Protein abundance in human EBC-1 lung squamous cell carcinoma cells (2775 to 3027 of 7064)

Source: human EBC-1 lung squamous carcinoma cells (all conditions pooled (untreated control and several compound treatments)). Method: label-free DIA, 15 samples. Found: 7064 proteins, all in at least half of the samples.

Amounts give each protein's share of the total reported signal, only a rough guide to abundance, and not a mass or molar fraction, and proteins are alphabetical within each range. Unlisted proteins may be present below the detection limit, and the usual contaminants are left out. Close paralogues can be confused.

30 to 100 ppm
- AARS2, Alanine--tRNA ligase, mitochondrial
- ABLIM1, Actin-binding LIM protein 1
- ABT1, Activator of basal transcription 1
- ACP6, Lysophosphatidic acid phosphatase type 6
- ACSF3, Malonate--CoA ligase ACSF3, mitochondrial
- ACSS2, Acetyl-coenzyme A synthetase, cytoplasmic
- ADH1C, Alcohol dehydrogenase 1C
- AKAP1, A-kinase anchor protein 1, mitochondrial
- AMFR, E3 ubiquitin-protein ligase AMFR
- ANLN, Anillin
- ANTXR2, Anthrax toxin receptor 2
- APOL2, Apolipoprotein L2
- ARID4A, AT-rich interactive domain-containing protein 4A
- ARL6IP6, ADP-ribosylation factor-like protein 6-interacting protein 6
- ASF1B, Histone chaperone ASF1B
- ATL2, Atlastin-2
- B3GAT3, Galactosylgalactosylxylosylprotein 3-beta-glucuronosyltransferase 3
- BCLAF3, BCLAF1 and THRAP3 family member 3
- BDH1, D-beta-hydroxybutyrate dehydrogenase, mitochondrial
- BIN3, Bridging integrator 3
- BOD1L1, Biorientation of chromosomes in cell division protein 1-like 1
- C9orf78, Splicing factor C9orf78
- CAMK2G, Calcium/calmodulin-dependent protein kinase type II subunit gamma
- CAPG, Macrophage-capping protein
- CASP7, Caspase-7
- CCDC51, Mitochondrial potassium channel
- CCS, Copper chaperone for superoxide dismutase
- CD276, CD276 antigen
- CDC42BPB, Serine/threonine-protein kinase MRCK beta
- CDK17, Cyclin-dependent kinase 17
- CKAP5, Cytoskeleton-associated protein 5
- CLCC1, Chloride channel CLIC-like protein 1
- CLN6, Ceroid-lipofuscinosis neuronal protein 6
- CNOT1, CCR4-NOT transcription complex subunit 1
- COG5, Conserved oligomeric Golgi complex subunit 5
- COMMD2, COMM domain-containing protein 2
- CRK, Adapter molecule crk
- CTBP2, C-terminal-binding protein 2
- CUL1, Cullin-1
- CUL5, Cullin-5
- CYFIP1, Cytoplasmic FMR1-interacting protein 1
- DCUN1D5, DCN1-like protein 5
- DDX18, ATP-dependent RNA helicase DDX18
- DHX57, Putative ATP-dependent RNA helicase DHX57
- DNAJB2, DnaJ homolog subfamily B member 2
- DNAJC19, Mitochondrial import inner membrane translocase subunit TIM14
- DNTTIP1, Deoxynucleotidyltransferase terminal-interacting protein 1
- DOCK7, Dedicator of cytokinesis protein 7
- DPP7, Dipeptidyl peptidase 2
- DPYD, Dihydropyrimidine dehydrogenase [NADP(+)]
- DRG1, Developmentally-regulated GTP-binding protein 1
- DSC2, Desmocollin-2
- DSCC1, Sister chromatid cohesion protein DCC1
- DTD1, D-aminoacyl-tRNA deacylase 1
- DUS3L, tRNA-dihydrouridine(47) synthase [NAD(P)(+)]-like
- EBAG9, Receptor-binding cancer antigen expressed on SiSo cells
- ECD, Protein ecdysoneless homolog
- EDC3, Enhancer of mRNA-decapping protein 3
- ELAC2, Zinc phosphodiesterase ELAC protein 2
- ELMOD2, ELMO domain-containing protein 2
- FAF1, FAS-associated factor 1
- FAHD2A, Oxaloacetate tautomerase FAHD2A, mitochondrial
- FBRSL1, Fibrosin-1-like protein
- FNBP1L, Formin-binding protein 1-like
- FOXJ3, Forkhead box protein J3
- GADD45GIP1, Large ribosomal subunit protein mL64
- GAPVD1, GTPase-activating protein and VPS9 domain-containing protein 1
- GEMIN6, Gem-associated protein 6
- GGA3, ADP-ribosylation factor-binding protein GGA3
- GINS1, DNA replication complex GINS protein PSF1
- GMFB, Glia maturation factor beta
- GPALPP1, GPALPP motifs-containing protein 1
- GSK3B, Glycogen synthase kinase-3 beta
- GSTZ1, Maleylacetoacetate isomerase
- HCCS, Holocytochrome c-type synthase
- HMGN4, High mobility group nucleosome-binding domain-containing protein 4
- HRAS, GTPase HRas
- ID1, DNA-binding protein inhibitor ID-1
- IPO8, Importin-8
- IPO9, Importin-9
- IRF6, Interferon regulatory factor 6
- ISCU, Iron-sulfur cluster assembly enzyme ISCU
- ITPK1, Inositol-tetrakisphosphate 1-kinase
- IWS1, Protein IWS1 homolog
- JMY, Junction-mediating and -regulatory protein
- JUNB, Transcription factor JunB
- KLHL4, Kelch-like protein 4
- KMT2A, Histone-lysine N-methyltransferase 2A
- LAMB3, Laminin subunit beta-3
- LAMC2, Laminin subunit gamma-2
- LARP4B, La-related protein 4B
- LAS1L, Ribosomal biogenesis protein LAS1L
- LDAH, Lipid droplet-associated hydrolase
- LRCH4, Leucine-rich repeat and calponin homology domain-containing protein 4
- LYRM7, Complex III assembly factor LYRM7
- MAN2B1, Lysosomal alpha-mannosidase
- MAPRE2, Microtubule-associated protein RP/EB family member 2
- MAPRE3, Microtubule-associated protein RP/EB family member 3
- MBD3, Methyl-CpG-binding domain protein 3
- MCU, Calcium uniporter protein, mitochondrial
- MECP2, Methyl-CpG-binding protein 2
- MEN1, Menin
- MIA2, Melanoma inhibitory activity protein 2
- MICAL2, [F-actin]-monooxygenase MICAL2
- MLPH, Melanophilin
- MNAT1, CDK-activating kinase assembly factor MAT1
- MPHOSPH10, U3 small nucleolar ribonucleoprotein protein MPP10
- MRPL18, Large ribosomal subunit protein uL18m
- MRPL2, Large ribosomal subunit protein uL2m
- MRPL22, Large ribosomal subunit protein uL22m
- MRPS18C, Small ribosomal subunit protein bS18m
- MRPS35, Small ribosomal subunit protein mS35
- MSRA, Mitochondrial peptide methionine sulfoxide reductase
- MTA1, Metastasis-associated protein MTA1
- MVD, Diphosphomevalonate decarboxylase
- MYDGF, Myeloid-derived growth factor
- NAPG, Gamma-soluble NSF attachment protein
- NDUFA12, NADH dehydrogenase [ubiquinone] 1 alpha subcomplex subunit 12
- NDUFA3, NADH dehydrogenase [ubiquinone] 1 alpha subcomplex subunit 3
- NDUFB5, NADH dehydrogenase [ubiquinone] 1 beta subcomplex subunit 5, mitochondrial
- NDUFV3, NADH dehydrogenase [ubiquinone] flavoprotein 3, mitochondrial
- NELFE, Negative elongation factor E
- NFYB, Nuclear transcription factor Y subunit beta
- NMI, N-myc-interactor
- NOL9, Polynucleotide 5'-hydroxyl-kinase NOL9
- NOM1, Nucleolar MIF4G domain-containing protein 1
- NPC1, NPC intracellular cholesterol transporter 1
- NRDC, Nardilysin
- NSRP1, Nuclear speckle splicing regulatory protein 1
- NSUN3, tRNA (cytosine(34)-C(5))-methyltransferase, mitochondrial
- NUDT16, U8 snoRNA-decapping enzyme
- NUDT19, Acyl-coenzyme A diphosphatase NUDT19
- NUDT2, Bis(5'-nucleosyl)-tetraphosphatase [asymmetrical]
- NUP160, Nuclear pore complex protein Nup160
- NUP54, Nucleoporin p54
- NXF1, Nuclear RNA export factor 1
- NXT1, NTF2-related export protein 1
- OAT, Ornithine aminotransferase, mitochondrial
- OGT, UDP-N-acetylglucosamine--peptide N-acetylglucosaminyltransferase 110 kDa subunit
- PAK4, Serine/threonine-protein kinase PAK 4
- PAPSS1, Bifunctional 3'-phosphoadenosine 5'-phosphosulfate synthase 1
- PAXX, Protein PAXX
- PDCD11, Protein RRP5 homolog
- PDCD4, Programmed cell death protein 4
- PDHX, Pyruvate dehydrogenase protein X component, mitochondrial
- PDS5B, Sister chromatid cohesion protein PDS5 homolog B
- PGM2, Phosphopentomutase
- PGM3, Phosphoacetylglucosamine mutase
- PHF14, PHD finger protein 14
- PIH1D1, PIH1 domain-containing protein 1
- PIR, Pirin
- PITHD1, PITH domain-containing protein 1
- PKN2, Serine/threonine-protein kinase N2
- PLEKHA5, Pleckstrin homology domain-containing family A member 5
- PLXNA1, Plexin-A1
- POLR2D, DNA-directed RNA polymerase II subunit RPB4
- POLR2I, DNA-directed RNA polymerase II subunit RPB9
- POLR3F, DNA-directed RNA polymerase III subunit RPC6
- PPFIA1, Liprin-alpha-1
- PPHLN1, Periphilin-1
- PPP1R18, Phostensin
- PPP2R5C, Serine/threonine-protein phosphatase 2A 56 kDa regulatory subunit gamma isoform
- PPP4R2, Serine/threonine-protein phosphatase 4 regulatory subunit 2
- PRKCA, Protein kinase C alpha type
- PRPF38A, Pre-mRNA-splicing factor 38A
- PRR12, Proline-rich protein 12
- PRTFDC1, Phosphoribosyltransferase domain-containing protein 1
- PTGR3, Prostaglandin reductase 3
- PTPN2, Tyrosine-protein phosphatase non-receptor type 2
- PUM2, Pumilio homolog 2
- PURA, Transcriptional activator protein Pur-alpha
- RAB18, Ras-related protein Rab-18
- RABEPK, Rab9 effector protein with kelch motifs
- RABGEF1, Rab5 GDP/GTP exchange factor
- RANBP6, Ran-binding protein 6
- RAP2C, Ras-related protein Rap-2c
- RASA1, Ras GTPase-activating protein 1
- RBBP6, E3 ubiquitin-protein ligase RBBP6
- RBBP9, Serine hydrolase RBBP9
- RBM42, RNA-binding protein 42
- RELCH, RAB11-binding protein RELCH
- RFC5, Replication factor C subunit 5
- RHEB, GTP-binding protein Rheb
- RHOF, Rho-related GTP-binding protein RhoF
- RNF10, E3 ubiquitin-protein ligase RNF10
- ROCK1, Rho-associated protein kinase 1
- RPE, Ribulose-phosphate 3-epimerase
- RPP25L, Ribonuclease P protein subunit p25-like protein
- RPS6KA4, Ribosomal protein S6 kinase alpha-4
- RSU1, Ras suppressor protein 1
- RTF2, Replication termination factor 2
- SCAMP4, Secretory carrier-associated membrane protein 4
- SCCPDH, Saccharopine dehydrogenase-like oxidoreductase
- SEC23IP, SEC23-interacting protein
- SEC24B, Protein transport protein Sec24B
- SENP3, Sentrin-specific protease 3
- SH2D3A, SH2 domain-containing protein 3A
- SIN3A, Paired amphipathic helix protein Sin3a
- SKIC3, Superkiller complex protein 3
- SLC16A1, Monocarboxylate transporter 1
- SLC25A11, Mitochondrial 2-oxoglutarate/malate carrier protein
- SLFN11, Schlafen family member 11
- SNIP1, Smad nuclear-interacting protein 1
- SP140L, Nuclear body protein SP140-like protein
- SQLE, Squalene monooxygenase
- SREK1, Splicing regulatory glutamine/lysine-rich protein 1
- STAMBP, STAM-binding protein
- STX3, Syntaxin-3
- SUMF1, Formylglycine-generating enzyme
- TAF5, Transcription initiation factor TFIID subunit 5
- TAOK3, Serine/threonine-protein kinase TAO3
- TAX1BP3, Tax1-binding protein 3
- TBCD, Tubulin-specific chaperone D
- TCF20, Transcription factor 20
- THNSL1, Threonine synthase-like 1
- THOC1, THO complex subunit 1
- THOC6, THO complex subunit 6
- TIGAR, Fructose-2,6-bisphosphatase TIGAR
- TIMM50, Mitochondrial import inner membrane translocase subunit TIM50
- TMEM214, Transmembrane protein 214
- TMTC3, Protein O-mannosyl-transferase TMTC3
- TOM1L2, TOM1-like protein 2
- TOX4, TOX high mobility group box family member 4
- TPBG, Trophoblast glycoprotein
- TRIM56, E3 ubiquitin-protein ligase TRIM56
- TRMT61A, tRNA (adenine(58)-N(1))-methyltransferase catalytic subunit TRMT61A
- TTYH3, Protein tweety homolog 3
- UBE2E1, Ubiquitin-conjugating enzyme E2 E1
- UBE4A, Ubiquitin conjugation factor E4 A
- USF2, Upstream stimulatory factor 2
- UTP15, U3 small nucleolar RNA-associated protein 15 homolog
- UTP18, U3 small nucleolar RNA-associated protein 18 homolog
- UTP20, Small subunit processome component 20 homolog
- VAMP7, Vesicle-associated membrane protein 7
- VCPIP1, Deubiquitinating protein VCPIP1
- VPS26B, Vacuolar protein sorting-associated protein 26B
- VPS51, Vacuolar protein sorting-associated protein 51 homolog
- WASF2, Actin-binding protein WASF2
- WASH, Actin nucleation promoting factor
- WDR12, Ribosome biogenesis protein WDR12
- WDR5, WD repeat-containing protein 5
- WDR70, WD repeat-containing protein 70
- WDR82, WD repeat-containing protein 82
- WRNIP1, ATPase WRNIP1
- YTHDC1, YTH domain-containing protein 1
- ZC3H11A, Zinc finger CCCH domain-containing protein 11A
- ZFAND1, AN1-type zinc finger protein 1
- ZMYM2, Zinc finger MYM-type protein 2
- ZMYM3, Zinc finger MYM-type protein 3
- ZNF462, Zinc finger protein 462
- ZNF609, Zinc finger protein 609
- ZNF787, Zinc finger protein 787
- ZPR1, Zinc finger protein ZPR1